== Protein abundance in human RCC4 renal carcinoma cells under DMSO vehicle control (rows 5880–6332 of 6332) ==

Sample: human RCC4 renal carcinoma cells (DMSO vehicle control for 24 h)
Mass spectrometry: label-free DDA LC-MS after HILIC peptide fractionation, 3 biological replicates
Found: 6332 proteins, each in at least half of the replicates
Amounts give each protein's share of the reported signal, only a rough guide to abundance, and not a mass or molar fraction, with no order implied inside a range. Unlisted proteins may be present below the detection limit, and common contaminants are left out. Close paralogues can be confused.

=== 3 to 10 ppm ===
gene	accession	name
ABL1	P00519	Tyrosine-protein kinase ABL1
ABRAXAS1	Q6UWZ7	BRCA1-A complex subunit Abraxas 1
ADAM12	O43184	Disintegrin and metalloproteinase domain-containing protein 12
ADCY7	P51828	Adenylate cyclase type 7
AFAP1	Q8N556	Actin filament-associated protein 1
AGPAT5	Q9NUQ2	1-acyl-sn-glycerol-3-phosphate acyltransferase epsilon
AHDC1	Q5TGY3	Transcription factor Gibbin
ALG3	Q92685	Dol-P-Man:Man(5)GlcNAc(2)-PP-Dol alpha-1,3-mannosyltransferase
AMD1	P17707	S-adenosylmethionine decarboxylase proenzyme
ANKRD40	Q6AI12	Ankyrin repeat domain-containing protein 40
ANKRD50	Q9ULJ7	Ankyrin repeat domain-containing protein 50
ANKRD54	Q6NXT1	Ankyrin repeat domain-containing protein 54
AP4M1	O00189	AP-4 complex subunit mu-1
APEX2	Q9UBZ4	DNA-(apurinic or apyrimidinic site) endonuclease 2
ARAP3	Q8WWN8	Arf-GAP with Rho-GAP domain, ANK repeat and PH domain-containing protein 3
ARHGEF11	O15085	Rho guanine nucleotide exchange factor 11
ARL6IP6	Q8N6S5	ADP-ribosylation factor-like protein 6-interacting protein 6
ASXL2	Q76L83	Putative Polycomb group protein ASXL2
ATAT1	Q5SQI0	Alpha-tubulin N-acetyltransferase 1
ATF7	P17544	Cyclic AMP-dependent transcription factor ATF-7
ATP8B1	O43520	Phospholipid-transporting ATPase IC
ATP9A	O75110	Probable phospholipid-transporting ATPase IIA
B3GLCT	Q6Y288	Beta-1,3-glucosyltransferase
B4GALNT2	Q8NHY0	Beta-1,4 N-acetylgalactosaminyltransferase 2
B4GALT7	Q9UBV7	Beta-1,4-galactosyltransferase 7
BAAT	Q14032	Bile acid-CoA:amino acid N-acyltransferase
BACH1	O14867	Transcription regulator protein BACH1
BAK1	Q16611	Bcl-2 homologous antagonist/killer
BBS7	Q8IWZ6	BBSome complex member BBS7
BCL7C	Q8WUZ0	B-cell CLL/lymphoma 7 protein family member C
BMP1	P13497	Bone morphogenetic protein 1
BMPR1A	P36894	Bone morphogenetic protein receptor type-1A
BOLA1	Q9Y3E2	BolA-like protein 1
BRD9	Q9H8M2	Bromodomain-containing protein 9
BSDC1	Q9NW68	BSD domain-containing protein 1
C19orf47	Q8N9M1	Uncharacterized protein C19orf47
C1orf198	Q9H425	Uncharacterized protein C1orf198
C5orf24	Q7Z6I8	UPF0461 protein C5orf24
C7orf25	Q9BPX7	UPF0415 protein C7orf25
CBR4	Q8N4T8	3-oxoacyl-[acyl-carrier-protein] reductase
CBX2	Q14781	Chromobox protein homolog 2
CCDC28A	Q8IWP9	Coiled-coil domain-containing protein 28A
CD274	Q9NZQ7	Programmed cell death 1 ligand 1
CDCA5	Q96FF9	Sororin
CDKN1A	P38936	Cyclin-dependent kinase inhibitor 1
CDKN1C	P49918	Cyclin-dependent kinase inhibitor 1C
CEBPG	P53567	CCAAT/enhancer-binding protein gamma
CHEK2	O96017	Serine/threonine-protein kinase Chk2
CHFR	Q96EP1	E3 ubiquitin-protein ligase CHFR
CHUK	O15111	Inhibitor of nuclear factor kappa-B kinase subunit alpha
CLASRP	Q8N2M8	CLK4-associating serine/arginine rich protein
CMTM4	Q8IZR5	CKLF-like MARVEL transmembrane domain-containing protein 4
CNOT6L	Q96LI5	CCR4-NOT transcription complex subunit 6-like
CRCP	O75575	DNA-directed RNA polymerase III subunit RPC9
CSNK1G1	Q9HCP0	Casein kinase I isoform gamma-1
CTDNEP1	O95476	CTD nuclear envelope phosphatase 1
CTDSPL2	Q05D32	CTD small phosphatase-like protein 2
CUEDC1	Q9NWM3	CUE domain-containing protein 1
DCAF1	Q9Y4B6	DDB1- and CUL4-associated factor 1
DCAF5	Q96JK2	DDB1- and CUL4-associated factor 5
DCBLD1	Q8N8Z6	Discoidin, CUB and LCCL domain-containing protein 1
DCP1A	Q9NPI6	mRNA-decapping enzyme 1A
DDX59	Q5T1V6	Probable ATP-dependent RNA helicase DDX59
DGKZ	Q13574	Diacylglycerol kinase zeta
DGUOK	Q16854	Deoxyguanosine kinase, mitochondrial
DHX33	Q9H6R0	ATP-dependent RNA helicase DHX33
DIXDC1	Q155Q3	Dixin
DNAJC17	Q9NVM6	DnaJ homolog subfamily C member 17
DOLPP1	Q86YN1	Dolichyldiphosphatase 1
DPP8	Q6V1X1	Dipeptidyl peptidase 8
DUSP9	Q99956	Dual specificity protein phosphatase 9
DYRK1A	Q13627	Dual specificity tyrosine-phosphorylation-regulated kinase 1A
E2F4	Q16254	Transcription factor E2F4
EIF2AK3	Q9NZJ5	Eukaryotic translation initiation factor 2-alpha kinase 3
ELF2	Q15723	ETS-related transcription factor Elf-2
ELOVL7	A1L3X0	Very long chain fatty acid elongase 7
EML1	O00423	Echinoderm microtubule-associated protein-like 1
ERCC4	Q92889	DNA repair endonuclease XPF
ERCC6	Q03468	DNA excision repair protein ERCC-6
ERICH1	Q86X53	Glutamate-rich protein 1
ETFDH	Q16134	Electron transfer flavoprotein-ubiquinone oxidoreductase, mitochondrial
ETNK1	Q9HBU6	Ethanolamine kinase 1
EXT1	Q16394	Exostosin-1
FADS1	O60427	Acyl-CoA (8-3)-desaturase
FADS3	Q9Y5Q0	Fatty acid desaturase 3
FAM110B	Q8TC76	Protein FAM110B
FAM111A	Q96PZ2	Serine protease FAM111A
FAM3A	P98173	Protein FAM3A
FAR2	Q96K12	Fatty acyl-CoA reductase 2
FBXL12	Q9NXK8	F-box/LRR-repeat protein 12
FBXL8	Q96CD0	F-box/LRR-repeat protein 8
FBXO3	Q9UK99	F-box only protein 3
FBXO9	Q9UK97	F-box only protein 9
FBXW8	Q8N3Y1	F-box/WD repeat-containing protein 8
FCHSD1	Q86WN1	F-BAR and double SH3 domains protein 1
FGFR1	P11362	Fibroblast growth factor receptor 1
FHIP2B	Q86V87	FHF complex subunit HOOK-interacting protein 2B
FHOD3	Q2V2M9	FH1/FH2 domain-containing protein 3
FNIP1	Q8TF40	Folliculin-interacting protein 1
FOXJ3	Q9UPW0	Forkhead box protein J3
FPGT	O14772	Fucose-1-phosphate guanylyltransferase
FRK	P42685	Tyrosine-protein kinase FRK
FUOM	A2VDF0	Fucose mutarotase
FURIN	P09958	Furin
GAS2L1	Q99501	GAS2-like protein 1
GBP1	P32455	Guanylate-binding protein 1
GDAP1	Q8TB36	Ganglioside-induced differentiation-associated protein 1
GDAP2	Q9NXN4	Ganglioside-induced differentiation-associated protein 2
GEN1	Q17RS7	Flap endonuclease GEN homolog 1
GGA3	Q9NZ52	ADP-ribosylation factor-binding protein GGA3
GIGYF1	O75420	GRB10-interacting GYF protein 1
GLA	P06280	Alpha-galactosidase A
GMEB1	Q9Y692	Glucocorticoid modulatory element-binding protein 1
GNB1L	Q9BYB4	Guanine nucleotide-binding protein subunit beta-like protein 1
GNPDA2	Q8TDQ7	Glucosamine-6-phosphate deaminase 2
GRB14	Q14449	Growth factor receptor-bound protein 14
GTF3A	Q92664	Transcription factor IIIA
GUCY1A1	Q02108	Guanylate cyclase soluble subunit alpha-1
HBP1	O60381	HMG box-containing protein 1
HDAC3	O15379	Histone deacetylase 3
HDHD3	Q9BSH5	Haloacid dehalogenase-like hydrolase domain-containing protein 3
HEG1	Q9ULI3	Protein HEG homolog 1
HERC1	Q15751	Probable E3 ubiquitin-protein ligase HERC1
HIPK2	Q9H2X6	Homeodomain-interacting protein kinase 2
HIRA	P54198	Protein HIRA
HJURP	Q8NCD3	Holliday junction recognition protein
HLA-E	P13747	HLA class I histocompatibility antigen, alpha chain E
HLA-G	P17693	HLA class I histocompatibility antigen, alpha chain G
HMCES	Q96FZ2	Abasic site processing protein HMCES
HMGXB4	Q9UGU5	HMG domain-containing protein 4
HOOK2	Q96ED9	Protein Hook homolog 2
HSD17B7	P56937	3-keto-steroid reductase/17-beta-hydroxysteroid dehydrogenase 7
HSPA1L	P34931	Heat shock 70 kDa protein 1-like
HSPA2	P54652	Heat shock-related 70 kDa protein 2
IDH3G	P51553	Isocitrate dehydrogenase [NAD] subunit gamma, mitochondrial
INTS8	Q75QN2	Integrator complex subunit 8
ITFG1	Q8TB96	T-cell immunomodulatory protein
ITGB8	P26012	Integrin beta-8
IVL	P07476	Involucrin
IVNS1ABP	Q9Y6Y0	Influenza virus NS1A-binding protein
JAGN1	Q8N5M9	Protein jagunal homolog 1
JUNB	P17275	Transcription factor JunB
KANSL3	Q9P2N6	KAT8 regulatory NSL complex subunit 3
KAT8	Q9H7Z6	Histone acetyltransferase KAT8
KBTBD2	Q8IY47	Kelch repeat and BTB domain-containing protein 2
KBTBD4	Q9NVX7	Kelch repeat and BTB domain-containing protein 4
KCNK3	O14649	Potassium channel subfamily K member 3
KCTD18	Q6PI47	BTB/POZ domain-containing protein KCTD18
KDM3A	Q9Y4C1	Lysine-specific demethylase 3A
KDM6A	O15550	Lysine-specific demethylase 6A
KHNYN	O15037	Protein KHNYN
KIAA0513	O60268	Uncharacterized protein KIAA0513
KIF22	Q14807	Kinesin-like protein KIF22
KLF16	Q9BXK1	Krueppel-like factor 16
KLHDC10	Q6PID8	Kelch domain-containing protein 10
LAPTM4B	Q86VI4	Lysosomal-associated transmembrane protein 4B
LATS2	Q9NRM7	Serine/threonine-protein kinase LATS2
LDB1	Q86U70	LIM domain-binding protein 1
LGALSL	Q3ZCW2	Galectin-related protein
LHFPL2	Q6ZUX7	LHFPL tetraspan subfamily member 2 protein
LIG4	P49917	DNA ligase 4
LZTS2	Q9BRK4	Leucine zipper putative tumor suppressor 2
MAD2L1BP	Q15013	MAD2L1-binding protein
MAP3K21	Q5TCX8	Mitogen-activated protein kinase kinase kinase 21
MARCHF7	Q9H992	E3 ubiquitin-protein ligase MARCHF7
MAX	P61244	Protein max
MCL1	Q07820	Induced myeloid leukemia cell differentiation protein Mcl-1
MCRS1	Q96EZ8	Microspherule protein 1
MEAF6	Q9HAF1	Chromatin modification-related protein MEAF6
MED13	Q9UHV7	Mediator of RNA polymerase II transcription subunit 13
MED16	Q9Y2X0	Mediator of RNA polymerase II transcription subunit 16
MED19	A0JLT2	Mediator of RNA polymerase II transcription subunit 19
MED6	O75586	Mediator of RNA polymerase II transcription subunit 6
MED7	O43513	Mediator of RNA polymerase II transcription subunit 7
METTL5	Q9NRN9	rRNA N(6)-adenosine-methyltransferase METTL5
MKLN1	Q9UL63	Muskelin
MKRN2	Q9H000	E3 ubiquitin-protein ligase makorin-2
MMS22L	Q6ZRQ5	Protein MMS22-like
MRPL34	Q9BQ48	Large ribosomal subunit protein bL34m
MRPL35	Q9NZE8	Large ribosomal subunit protein bL35m
MSANTD2	Q6P1R3	Myb/SANT-like DNA-binding domain-containing protein 2
MSRB2	Q9Y3D2	Methionine-R-sulfoxide reductase B2, mitochondrial
MTARC2	Q969Z3	Mitochondrial amidoxime reducing component 2
MTERF1	Q99551	Transcription termination factor 1, mitochondrial
MTFP1	Q9UDX5	Mitochondrial fission process protein 1
MTIF3	Q9H2K0	Translation initiation factor IF-3, mitochondrial
MUL1	Q969V5	Mitochondrial ubiquitin ligase activator of NFKB 1
NAPG	Q99747	Gamma-soluble NSF attachment protein
NARF	Q9UHQ1	Nuclear prelamin A recognition factor
NDN	Q99608	Necdin
NDUFA1	O15239	NADH dehydrogenase [ubiquinone] 1 alpha subcomplex subunit 1
NDUFB7	P17568	NADH dehydrogenase [ubiquinone] 1 beta subcomplex subunit 7
NDUFV3	P56181	NADH dehydrogenase [ubiquinone] flavoprotein 3, mitochondrial
NECAP1	Q8NC96	Adaptin ear-binding coat-associated protein 1
NEK4	P51957	Serine/threonine-protein kinase Nek4
NFATC2IP	Q8NCF5	NFATC2-interacting protein
NFIB	O00712	Nuclear factor 1 B-type
NFYA	P23511	Nuclear transcription factor Y subunit alpha
NPAT	Q14207	Protein NPAT
NPHP3	Q7Z494	Nephrocystin-3
NPRL3	Q12980	GATOR1 complex protein NPRL3
NRBP2	Q9NSY0	Nuclear receptor-binding protein 2
NSD2	O96028	Histone-lysine N-methyltransferase NSD2
NUBPL	Q8TB37	Iron-sulfur cluster transfer protein NUBPL
NUDT12	Q9BQG2	NAD-capped RNA hydrolase NUDT12
OGFOD2	Q6N063	2-oxoglutarate and iron-dependent oxygenase domain-containing protein 2
OPLAH	O14841	5-oxoprolinase
ORC5	O43913	Origin recognition complex subunit 5
PACSIN3	Q9UKS6	Protein kinase C and casein kinase substrate in neurons protein 3
PAGR1	Q9BTK6	PAXIP1-associated glutamate-rich protein 1
PAN3	Q58A45	PAN2-PAN3 deadenylation complex subunit PAN3
PARP2	Q9UGN5	Poly [ADP-ribose] polymerase 2
PATZ1	Q9HBE1	POZ-, AT hook-, and zinc finger-containing protein 1
PBX2	P40425	Pre-B-cell leukemia transcription factor 2
PCNX3	Q9H6A9	Pecanex-like protein 3
PCTP	Q9UKL6	Phosphatidylcholine transfer protein
PDCD2	Q16342	Programmed cell death protein 2
PDE11A	Q9HCR9	Dual 3',5'-cyclic-AMP and -GMP phosphodiesterase 11A
PDXP	Q96GD0	Chronophin
PEAK1	Q9H792	Inactive tyrosine-protein kinase PEAK1
PEX6	Q13608	Peroxisomal ATPase PEX6
PFKFB2	O60825	6-phosphofructo-2-kinase/fructose-2,6-bisphosphatase 2
PGS1	Q32NB8	CDP-diacylglycerol--glycerol-3-phosphate 3-phosphatidyltransferase, mitochondrial
PHLDA1	Q8WV24	Pleckstrin homology-like domain family A member 1
PIK3R1	P27986	Phosphatidylinositol 3-kinase regulatory subunit alpha
PKNOX1	P55347	Homeobox protein PKNOX1
PLAAT3	P53816	Phospholipase A and acyltransferase 3
PLAUR	Q03405	Urokinase plasminogen activator surface receptor
PLEKHO2	Q8TD55	Pleckstrin homology domain-containing family O member 2
PLIN2	Q99541	Perilipin-2
PMEPA1	Q969W9	Protein TMEPAI
PNMA2	Q9UL42	Paraneoplastic antigen Ma2
POLE	Q07864	DNA polymerase epsilon catalytic subunit A
POLR1H	Q9P1U0	DNA-directed RNA polymerase I subunit RPA12
POLR3D	P05423	DNA-directed RNA polymerase III subunit RPC4
POLR3E	Q9NVU0	DNA-directed RNA polymerase III subunit RPC5
POMGNT1	Q8WZA1	Protein O-linked-mannose beta-1,2-N-acetylglucosaminyltransferase 1
PRPF18	Q99633	Pre-mRNA-splicing factor 18
PTEN	P60484	Phosphatidylinositol 3,4,5-trisphosphate 3-phosphatase and dual-specificity protein phosphatase PTEN
PTP4A1	Q93096	Protein tyrosine phosphatase type IVA 1
PTPN3	P26045	Tyrosine-protein phosphatase non-receptor type 3
PTPRE	P23469	Receptor-type tyrosine-protein phosphatase epsilon
PTPRG	P23470	Receptor-type tyrosine-protein phosphatase gamma
PWWP2A	Q96N64	PWWP domain-containing protein 2A
PXK	Q7Z7A4	PX domain-containing protein kinase-like protein
PYURF	Q96I23	Protein preY, mitochondrial
QSOX1	O00391	Sulfhydryl oxidase 1
R3HDM2	Q9Y2K5	R3H domain-containing protein 2
RAB11A	P62491	Ras-related protein Rab-11A
RAB11FIP2	Q7L804	Rab11 family-interacting protein 2
RAB24	Q969Q5	Ras-related protein Rab-24
RABGAP1L	Q5R372	Rab GTPase-activating protein 1-like
RABIF	P47224	Guanine nucleotide exchange factor MSS4
RAP2A	P10114	Ras-related protein Rap-2a
RAVER2	Q9HCJ3	Ribonucleoprotein PTB-binding 2
RBFA	Q8N0V3	Putative ribosome-binding factor A, mitochondrial
RBPJ	Q06330	Recombining binding protein suppressor of hairless
RBSN	Q9H1K0	Rabenosyn-5
RCHY1	Q96PM5	RING finger and CHY zinc finger domain-containing protein 1
RCOR3	Q9P2K3	REST corepressor 3
RDH13	Q8NBN7	Retinol dehydrogenase 13
RERE	Q9P2R6	Arginine-glutamic acid dipeptide repeats protein
RFK	Q969G6	Riboflavin kinase
RFX5	P48382	DNA-binding protein RFX5
RINT1	Q6NUQ1	RAD50-interacting protein 1
RIOK1	Q9BRS2	Serine/threonine-protein kinase RIO1
RLIM	Q9NVW2	E3 ubiquitin-protein ligase RLIM
RMI1	Q9H9A7	RecQ-mediated genome instability protein 1
RND3	P61587	Rho-related GTP-binding protein RhoE
RNF19A	Q9NV58	E3 ubiquitin-protein ligase RNF19A
RNF31	Q96EP0	E3 ubiquitin-protein ligase RNF31
RNF34	Q969K3	E3 ubiquitin-protein ligase RNF34
RP9	Q8TA86	Retinitis pigmentosa 9 protein
RPS6KA5	O75582	Ribosomal protein S6 kinase alpha-5
RUSC1	Q9BVN2	AP-4 complex accessory subunit RUSC1
SAMD1	Q6SPF0	Sterile alpha motif domain-containing protein 1
SARG	Q9BW04	Specifically androgen-regulated gene protein
SEC14L1	Q92503	SEC14-like protein 1
SECISBP2	Q96T21	Selenocysteine insertion sequence-binding protein 2
SELENOM	Q8WWX9	Selenoprotein M
SEMA4D	Q92854	Semaphorin-4D
SENP6	Q9GZR1	Sentrin-specific protease 6
SGCD	Q92629	Delta-sarcoglycan
SGPP1	Q9BX95	Sphingosine-1-phosphate phosphatase 1
SH3BP2	P78314	SH3 domain-binding protein 2
SHB	Q15464	SH2 domain-containing adapter protein B
SHQ1	Q6PI26	Protein SHQ1 homolog
SIK3	Q9Y2K2	Serine/threonine-protein kinase SIK3
SIN3B	O75182	Paired amphipathic helix protein Sin3b
SINHCAF	Q9NP50	SIN3-HDAC complex-associated factor
SKA3	Q8IX90	Spindle and kinetochore-associated protein 3
SLC12A2	P55011	Solute carrier family 12 member 2
SLC25A46	Q96AG3	Mitochondrial outer membrane protein SLC25A46
SLC30A5	Q8TAD4	Proton-coupled zinc antiporter SLC30A5
SLC35B3	Q9H1N7	Adenosine 3'-phospho 5'-phosphosulfate transporter 2
SMG5	Q9UPR3	Nonsense-mediated mRNA decay factor SMG5
SNX16	P57768	Sorting nexin-16
SNX19	Q92543	Sorting nexin-19
SNX24	Q9Y343	Sorting nexin-24
SOX4	Q06945	Transcription factor SOX-4
SP140L	Q9H930	Nuclear body protein SP140-like protein
SRSF12	Q8WXF0	Serine/arginine-rich splicing factor 12
ST7	Q9NRC1	Suppressor of tumorigenicity 7 protein
STK11IP	Q8N1F8	Serine/threonine-protein kinase 11-interacting protein
SUPT7L	O94864	STAGA complex 65 subunit gamma
SURF1	Q15526	Surfeit locus protein 1
TACC2	O95359	Transforming acidic coiled-coil-containing protein 2
TADA3	O75528	Transcriptional adapter 3
TAF12	Q16514	Transcription initiation factor TFIID subunit 12
TAF1B	Q53T94	TATA box-binding protein-associated factor RNA polymerase I subunit B
TAF7	Q15545	Transcription initiation factor TFIID subunit 7
TAF9	Q16594	Transcription initiation factor TFIID subunit 9
TAPT1	Q6NXT6	Transmembrane anterior posterior transformation protein 1 homolog
TCF12	Q99081	Transcription factor 12
TDRD7	Q8NHU6	Tudor domain-containing protein 7
TGFBR2	P37173	TGF-beta receptor type-2
TGIF1	Q15583	Homeobox protein TGIF1
THAP4	Q8WY91	Peroxynitrite isomerase THAP4
THBD	P07204	Thrombomodulin
TICAM1	Q8IUC6	TIR domain-containing adapter molecule 1
TLE3	Q04726	Transducin-like enhancer protein 3
TM7SF3	Q9NS93	Transmembrane 7 superfamily member 3
TMCC1	O94876	Transmembrane and coiled-coil domains protein 1
TMEM65	Q6PI78	Transmembrane protein 65
TNFRSF10B	O14763	Tumor necrosis factor receptor superfamily member 10B
TPD52L1	Q16890	Tumor protein D53
TRAF1	Q13077	TNF receptor-associated factor 1
TRAPPC1	Q9Y5R8	Trafficking protein particle complex subunit 1
TRIM2	Q9C040	Tripartite motif-containing protein 2
TRIM55	Q9BYV6	Tripartite motif-containing protein 55
TRIM9	Q9C026	E3 ubiquitin-protein ligase TRIM9
TRIT1	Q9H3H1	tRNA dimethylallyltransferase
TRNAU1AP	Q9NX07	tRNA selenocysteine 1-associated protein 1
TSKU	Q8WUA8	Tsukushi
UBAC1	Q9BSL1	Ubiquitin-associated domain-containing protein 1
UBE3B	Q7Z3V4	Ubiquitin-protein ligase E3B
UBIAD1	Q9Y5Z9	UbiA prenyltransferase domain-containing protein 1
UBP1	Q9NZI7	Upstream-binding protein 1
UBTD2	Q8WUN7	Ubiquitin domain-containing protein 2
UPRT	Q96BW1	Uracil phosphoribosyltransferase homolog
USF2	Q15853	Upstream stimulatory factor 2
USP30	Q70CQ3	Ubiquitin carboxyl-terminal hydrolase 30
UVRAG	Q9P2Y5	UV radiation resistance-associated gene protein
WDCP	Q9H6R7	WD repeat and coiled-coil-containing protein
WDR45	Q9Y484	WD repeat domain phosphoinositide-interacting protein 4
WDR59	Q6PJI9	GATOR2 complex protein WDR59
WIPI1	Q5MNZ9	WD repeat domain phosphoinositide-interacting protein 1
WLS	Q5T9L3	Protein wntless homolog
WRAP53	Q9BUR4	Telomerase Cajal body protein 1
WWC1	Q8IX03	Protein KIBRA
WWC2	Q6AWC2	Protein WWC2
XPA	P23025	DNA repair protein complementing XP-A cells
XYLB	O75191	Xylulose kinase
YEATS4	O95619	YEATS domain-containing protein 4
ZBTB2	Q8N680	Zinc finger and BTB domain-containing protein 2
ZBTB20	Q9HC78	Zinc finger and BTB domain-containing protein 20
ZBTB21	Q9ULJ3	Zinc finger and BTB domain-containing protein 21
ZBTB7A	O95365	Zinc finger and BTB domain-containing protein 7A
ZCCHC17	Q9NP64	Zinc finger CCHC domain-containing protein 17
ZCCHC7	Q8N3Z6	Zinc finger CCHC domain-containing protein 7
ZHX3	Q9H4I2	Zinc fingers and homeoboxes protein 3
ZMYM1	Q5SVZ6	Zinc finger MYM-type protein 1
ZNF143	P52747	Zinc finger protein 143
ZNF146	Q15072	Zinc finger protein OZF
ZNF346	Q9UL40	Zinc finger protein 346
ZNF516	Q92618	Zinc finger protein 516
ZNF574	Q6ZN55	Zinc finger protein 574
ZNF608	Q9ULD9	Zinc finger protein 608
ZNF668	Q96K58	Zinc finger protein 668
ZNF830	Q96NB3	Zinc finger protein 830
ZWINT	O95229	Outer kinetochore KNL1 complex subunit ZWINT

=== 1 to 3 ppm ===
gene	accession	protein name
ANTXR1	Q9H6X2	Anthrax toxin receptor 1
ASB13	Q8WXK3	Ankyrin repeat and SOCS box protein 13
ATPAF2	Q8N5M1	ATP synthase mitochondrial F1 complex assembly factor 2
B3GALT6	Q96L58	Beta-1,3-galactosyltransferase 6
B4GAT1	O43505	Beta-1,4-glucuronyltransferase 1
BEND3	Q5T5X7	BEN domain-containing protein 3
BRD3	Q15059	Bromodomain-containing protein 3
CAPS	Q13938	Calcyphosin
CCND3	P30281	G1/S-specific cyclin-D3
CCNT2	O60583	Cyclin-T2
CMTM7	Q96FZ5	CKLF-like MARVEL transmembrane domain-containing protein 7
CMTR2	Q8IYT2	Cap-specific mRNA (nucleoside-2'-O-)-methyltransferase 2
CSNK1G3	Q9Y6M4	Casein kinase I isoform gamma-3
CTF1	Q16619	Cardiotrophin-1
DDX60	Q8IY21	Probable ATP-dependent RNA helicase DDX60
DNAAF2	Q9NVR5	Protein kintoun
DNLZ	Q5SXM8	DNL-type zinc finger protein
DUSP22	Q9NRW4	Dual specificity protein phosphatase 22
ECT2	Q9H8V3	Protein ECT2
FAM111B	Q6SJ93	Serine protease FAM111B
FBXO11	Q86XK2	F-box only protein 11
FIGNL1	Q6PIW4	Fidgetin-like protein 1
FOXK2	Q01167	Forkhead box protein K2
FRS2	Q8WU20	Fibroblast growth factor receptor substrate 2
FUT11	Q495W5	GDP-fucose protein O-fucosyltransferase 4
FXYD2	P54710	Sodium/potassium-transporting ATPase subunit gamma
GID4	Q8IVV7	Glucose-induced degradation protein 4 homolog
GOLGA7	Q7Z5G4	Golgin subfamily A member 7
GUCY1B1	Q02153	Guanylate cyclase soluble subunit beta-1
HAUS5	O94927	HAUS augmin-like complex subunit 5
HIF1A	Q16665	Hypoxia-inducible factor 1-alpha
IFT20	Q8IY31	Intraflagellar transport protein 20 homolog
IFT70A	Q86WT1	Intraflagellar transport protein 70A
INO80C	Q6PI98	INO80 complex subunit C
JOSD2	Q8TAC2	Josephin-2
KAT5	Q92993	Histone acetyltransferase KAT5
KBTBD6	Q86V97	Kelch repeat and BTB domain-containing protein 6
KDM4A	O75164	Lysine-specific demethylase 4A
KMO	O15229	Kynurenine 3-monooxygenase
LGR4	Q9BXB1	Leucine-rich repeat-containing G-protein coupled receptor 4
LIN9	Q5TKA1	Protein lin-9 homolog
LRP12	Q9Y561	Low-density lipoprotein receptor-related protein 12
LZTR1	Q8N653	Leucine-zipper-like transcriptional regulator 1
MACO1	Q8N5G2	Macoilin
MAML1	Q92585	Mastermind-like protein 1
MAN1A2	O60476	Mannosyl-oligosaccharide 1,2-alpha-mannosidase IB
MAP3K11	Q16584	Mitogen-activated protein kinase kinase kinase 11
MIS12	Q9H081	Protein MIS12 homolog
MTF1	Q14872	Metal regulatory transcription factor 1
NAF1	Q96HR8	H/ACA ribonucleoprotein complex non-core subunit NAF1
NFAT5	O94916	Nuclear factor of activated T-cells 5
NFIL3	Q16649	Nuclear factor interleukin-3-regulated protein
NLRP1	Q9C000	NACHT, LRR and PYD domains-containing protein 1
P4HTM	Q9NXG6	Transmembrane prolyl 4-hydroxylase
PIGO	Q8TEQ8	GPI ethanolamine phosphate transferase 3, catalytic subunit
PITPNM2	Q9BZ72	Membrane-associated phosphatidylinositol transfer protein 2
PLXNA1	Q9UIW2	Plexin-A1
PRMT6	Q96LA8	Protein arginine N-methyltransferase 6
PRRG1	O14668	Transmembrane gamma-carboxyglutamic acid protein 1
PUS7L	Q9H0K6	Pseudouridylate synthase PUS7L
RFFL	Q8WZ73	E3 ubiquitin-protein ligase rififylin
RNPC3	Q96LT9	RNA-binding region-containing protein 3
RPP14	O95059	Ribonuclease P protein subunit p14
RUFY2	Q8WXA3	RUN and FYVE domain-containing protein 2
RWDD2B	P57060	RWD domain-containing protein 2B
S100PBP	Q96BU1	S100P-binding protein
SENP1	Q9P0U3	Sentrin-specific protease 1
SETD7	Q8WTS6	Histone-lysine N-methyltransferase SETD7
SMYD4	Q8IYR2	Protein-lysine N-methyltransferase SMYD4
SP4	Q02446	Transcription factor Sp4
SSH2	Q76I76	Protein phosphatase Slingshot homolog 2
STK38L	Q9Y2H1	Serine/threonine-protein kinase 38-like
TPST1	O60507	Protein-tyrosine sulfotransferase 1
TRIM6	Q9C030	Tripartite motif-containing protein 6
TTC12	Q9H892	Tetratricopeptide repeat protein 12
TUBAL3	A6NHL2	Tubulin alpha chain-like 3
TXNRD3	Q86VQ6	Thioredoxin reductase 3
USP4	Q13107	Ubiquitin carboxyl-terminal hydrolase 4
USP6NL	Q92738	USP6 N-terminal-like protein
XPR1	Q9UBH6	Solute carrier family 53 member 1
ZBTB44	Q8NCP5	Zinc finger and BTB domain-containing protein 44
ZNF131	P52739	Zinc finger protein 131